== 12-OPDA ==

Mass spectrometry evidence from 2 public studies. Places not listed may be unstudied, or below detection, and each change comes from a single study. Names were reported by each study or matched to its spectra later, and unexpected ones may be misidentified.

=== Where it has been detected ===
• cultured cells (Trypanosoma brucei brucei) | 1 study
• leaf (Zea mays) | 1 study
• leaf (Zea mays with Cochliobolus heterostrophus) | 1 study